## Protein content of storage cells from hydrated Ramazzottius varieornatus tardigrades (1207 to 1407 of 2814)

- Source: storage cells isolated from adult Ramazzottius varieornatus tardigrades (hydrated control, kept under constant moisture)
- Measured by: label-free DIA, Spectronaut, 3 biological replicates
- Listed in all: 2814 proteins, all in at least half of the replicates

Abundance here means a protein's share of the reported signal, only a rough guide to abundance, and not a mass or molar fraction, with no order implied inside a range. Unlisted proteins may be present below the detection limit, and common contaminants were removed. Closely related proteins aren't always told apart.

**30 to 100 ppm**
Tardigrade-unique protein with predicted mitochondria targeting peptide 1 (ATPM1); Replication protein A C-terminal domain-containing protein (RvY_00174-1); G-protein coupled receptors family 1 profile domain-containing protein (RvY_00188-1); N-terminal amino-acid N(alpha)-acetyltransferase NatA (RvY_00230-1); NADPH-dependent FMN reductase-like domain-containing protein (RvY_00453-1); K Homology domain-containing protein (RvY_00731-1); Galactokinase (RvY_00854-1); Charged multivesicular body protein 7 (RvY_00873-1); RRM domain-containing protein (RvY_00924); VHS domain-containing protein (RvY_01053-1).
Uncharacterized protein (RvY_01174-1); Ubiquitin fusion degradation protein 1 homolog (RvY_01304); Ribosomal protein L37 (RvY_01350-1); Mitochondrial proton/calcium exchanger protein (RvY_01620-1); vitamin-K-epoxide reductase (warfarin-sensitive) (RvY_02175-1); Putative alpha-L-fucosidase (RvY_02380-1); EGF-like domain-containing protein (RvY_02411-1); HECT domain-containing protein (RvY_02448-1); NADP-dependent oxidoreductase domain-containing protein (RvY_02594-1); hydroxymethylglutaryl-CoA lyase (RvY_02675-1).
Eukaryotic translation initiation factor 3 subunit D (RvY_03176-1); UBA domain-containing protein (RvY_03244); EIF-4F 25 kDa subunit (RvY_03327-1); Probable glycerol kinase (RvY_03354); LIM zinc-binding domain-containing protein (RvY_03617); G-protein coupled receptors family 1 profile domain-containing protein (RvY_03807-1); Methyltransferase type 11 domain-containing protein (RvY_03923-1); Cathepsin propeptide inhibitor domain-containing protein (RvY_04039-1); Uncharacterized protein (RvY_04161-1); Fibrinogen C-terminal domain-containing protein (RvY_04337-1).
ENTH domain-containing protein (RvY_04663-1); Uncharacterized protein (RvY_04733-1); Peroxidase (RvY_04828-1); Transmembrane protein 33 (RvY_04891-1); Uncharacterized protein (RvY_04905); Laminin subunit beta-1 (RvY_04999-1); non-specific serine/threonine protein kinase (RvY_05054-1); Cathepsin F (RvY_05160-1); Twinfilin (RvY_05211-1); Uncharacterized protein (RvY_05217-1).
Pyruvate dehydrogenase E1 component subunit beta (RvY_05319-1); Major facilitator superfamily (MFS) profile domain-containing protein (RvY_05324-1); Uncharacterized protein (RvY_05411-1); cAMP-dependent protein kinase regulatory subunit (RvY_05431-1); LEM domain-containing protein (RvY_05454-1); Hypoxia up-regulated protein 1 (RvY_05471-1); Serine aminopeptidase S33 domain-containing protein (RvY_05604-1); Collagen IV NC1 domain-containing protein (RvY_05742-1); Saposin B-type domain-containing protein (RvY_05933-1); Torsin-1A-interacting protein 1/2 AAA+ activator domain-containing protein (RvY_06068).
Uncharacterized protein (RvY_06088-1); small monomeric GTPase (RvY_06191-1); Uncharacterized protein (RvY_06254-2); Uncharacterized protein (RvY_06328-1); Solute-binding protein family 3/N-terminal domain-containing protein (RvY_06352-1); Peptidase C45 hydrolase domain-containing protein (RvY_06449-1); J domain-containing protein (RvY_06637-1); protein-serine/threonine phosphatase (RvY_06657); Ubiquitin-like domain-containing protein (RvY_06691-1); WAP domain-containing protein (RvY_06739-1).
Phospholipid/glycerol acyltransferase domain-containing protein (RvY_06892-1); guanylate kinase (RvY_06969-1); CBM21 domain-containing protein (RvY_06977-1); Uncharacterized protein (RvY_07029-1); Single-stranded DNA-binding protein (RvY_07050-1); CDK5 regulatory subunit-associated protein 3 (RvY_07112-1); Phospholipid/glycerol acyltransferase domain-containing protein (RvY_07172-1); 6-pyruvoyl tetrahydrobiopterin synthase (RvY_07219); RNA helicase (RvY_07349); NADH dehydrogenase [ubiquinone] 1 beta subcomplex subunit 4 (RvY_07406-1).
Tetratricopeptide SHNi-TPR domain-containing protein (RvY_07483-1); SAP domain-containing protein (RvY_07496-1); Proteasome activator complex subunit 4 C-terminal domain-containing protein (RvY_07559-1); histone acetyltransferase (RvY_07672-1); SH3 domain-containing protein (RvY_07674-1); peptide-methionine (S)-S-oxide reductase (RvY_07763-1); ATP-dependent RNA helicase (RvY_07950-1); Group XV phospholipase A2 (RvY_07951-1); Uncharacterized protein (RvY_07984-1); dipeptidase E (RvY_08030-1).
Sulfite oxidase (RvY_08214); SRP54-type proteins GTP-binding domain-containing protein (RvY_08236-1); Maestro heat-like repeat-containing protein family member 1 (RvY_08275-1); Glutamine-dependent NAD(+) synthetase (RvY_08491-1); Uncharacterized protein (RvY_08692-1); Uncharacterized protein (RvY_08737-1); BTB domain-containing protein (RvY_08787-1); Glycogen [starch] synthase (RvY_08793-1); Uncharacterized protein (RvY_08797-1); small monomeric GTPase (RvY_08820-1).
Vesicle tethering protein Uso1/P115-like head domain-containing protein (RvY_08821-1); EF-hand domain-containing protein (RvY_08836-1); HTH La-type RNA-binding domain-containing protein (RvY_08850-1); carnitine O-palmitoyltransferase (RvY_08895-1); Ferritin (RvY_09012-1); 3-hydroxyacyl-CoA dehydrogenase type-2 (RvY_09018-1); Calponin-homology (CH) domain-containing protein (RvY_09197-1); Prefoldin subunit 1 (RvY_09253-1); Amino acid transporter transmembrane domain-containing protein (RvY_09269-1); Uncharacterized protein (RvY_09433).
Alpha-endosulfine (RvY_09509-1); Vacuolar protein sorting-associated protein 35 (RvY_09543-1); Longin domain-containing protein (RvY_09650-1); V-type proton ATPase subunit a (RvY_09721); C3H1-type domain-containing protein (RvY_09724-1); SH3 domain-containing protein (RvY_09928-1); Glutathione transferase (RvY_10041); Superkiller viralicidic activity 2-like 2 (RvY_10055-1); DNA sliding clamp PCNA (RvY_10246-1); Uncharacterized protein (RvY_10354-1).
Reticulocalbin-3 (RvY_10375-1); Glucuronosyltransferase (RvY_10429-1); Oligopeptide transporter 1 (RvY_10523-1); UDP-glucuronosyltransferase (RvY_10535); RRM domain-containing protein (RvY_10681-1); Inorganic pyrophosphatase (RvY_10996-1); F-box domain-containing protein (RvY_11074-1); Guanine nucleotide-binding protein subunit alpha (RvY_11216-1); Dehydrogenase/reductase SDR family member 11 (RvY_11297-1); MHD domain-containing protein (RvY_11372-1).
Septin-type G domain-containing protein (RvY_11524); FYVE-type domain-containing protein (RvY_11530-1); Uncharacterized protein (RvY_11715-1); Cytochrome b5 heme-binding domain-containing protein (RvY_11777-1); Uncharacterized protein (RvY_11977-1); C-type lectin domain-containing protein (RvY_12147-1); OBG-type G domain-containing protein (RvY_12320-1); LysM domain-containing protein (RvY_12469-1); Uncharacterized protein (RvY_12479); Gamma-glutamyltransferase (RvY_12507-1).
AAA+ ATPase domain-containing protein (RvY_12557-1); MalT-like TPR region domain-containing protein (RvY_12686-1); Ribonuclease H1 (RvY_12714); Nucleoporin SEH1 (RvY_12948-1); Tr-type G domain-containing protein (RvY_12959-1); Uncharacterized protein (RvY_13023-1); non-specific serine/threonine protein kinase (RvY_13219-1); CUB domain-containing protein (RvY_13225); Uncharacterized protein (RvY_13281-1); Cytochrome P450 (RvY_13336).
DOMON domain-containing protein (RvY_13377-1); 2-oxoisovalerate dehydrogenase subunit alpha (RvY_13520-1); Cytochrome b5 (RvY_13573-1); mannose-6-phosphate isomerase (RvY_13576-1); 1-phosphatidylinositol 4-kinase (RvY_13872); DUF7920 domain-containing protein (RvY_13883-1); Vta1/callose synthase N-terminal domain-containing protein (RvY_13887-1); Amidase domain-containing protein (RvY_13936-1); NADH dehydrogenase [ubiquinone] 1 alpha subcomplex subunit 9, mitochondrial (RvY_13937-1); 1,4-alpha-glucan branching enzyme (RvY_14214-1).
Lissencephaly-1 homolog (RvY_14234-1); Peptidoglycan-recognition protein (RvY_14268-1); Short-chain dehydrogenase/reductase 3 (RvY_14271-1); U5 small nuclear ribonucleoprotein 40 kDa protein (RvY_14321-1); Coronin (RvY_14371); 18 kDa Sin3-associated polypeptide (RvY_14465-1); EF-hand domain-containing protein (RvY_14586-1); Uncharacterized protein (RvY_14841); Chitin-binding type-2 domain-containing protein (RvY_15001-1); Proteasome subunit beta (RvY_15016-1).
m7GpppX diphosphatase (RvY_15176-1); Uncharacterized protein (RvY_15231-1); MICOS complex subunit MIC13 (RvY_15258); Thiolase N-terminal domain-containing protein (RvY_15410-1); Uncharacterized protein (RvY_15413-1); Myosin motor domain-containing protein (RvY_15718-1); Very-long-chain (3R)-3-hydroxyacyl-CoA dehydratase (RvY_15812-1); Large ribosomal subunit protein P1 (RvY_15866-1); Uncharacterized protein (RvY_15872-1); SEA domain-containing protein (RvY_16130-1).
Glycoside hydrolase family 19 catalytic domain-containing protein (RvY_16177-1); UDP-glucuronosyltransferase (RvY_16276-1); Methionine aminopeptidase 2 (RvY_16434-1); Uncharacterized protein (RvY_16514-1); Uncharacterized protein (RvY_16559-1); FYVE-type domain-containing protein (RvY_16583-1); PDZ GRASP-type domain-containing protein (RvY_16586-1); GH16 domain-containing protein (RvY_16836-1); histidine--tRNA ligase (RvY_16912); FERM domain-containing protein (RvY_17105-1).
EGF-like domain-containing protein (RvY_17112-1); Uncharacterized protein (RvY_17190-1); EF-hand domain-containing protein (RvY_17367-1); SAM-dependent MTase RsmB/NOP-type domain-containing protein (RvY_17512-1); Serine/threonine-protein phosphatase (RvY_17522); DNA-directed RNA polymerases I, II, and III subunit RPABC3 (RvY_17782-1); RRM domain-containing protein (RvY_17813-1); 3-hydroxyacyl-CoA dehydrogenase (RvY_17844-1); Uncharacterized protein (RvY_17880); Skeletor (RvY_18158-1).
AMP deaminase (RvY_18182-1); IST1 homolog (RvY_18283-1); J domain-containing protein (RvY_18284-1); Aldehyde dehydrogenase (RvY_18344); Prefoldin subunit 2 (RvY_18463-1); ZZ-type domain-containing protein (RvY_18497-1); NADH dehydrogenase [ubiquinone] iron-sulfur protein 3, mitochondrial (RvY_18619-1); Lysosomal dipeptide transporter MFSD1 (RvY_18622-1); Cytochrome P450 (RvY_19256-1); Small nuclear ribonucleoprotein Sm D2 (RvY_19285-1).
60S ribosomal protein L3 (RvY_19359-1).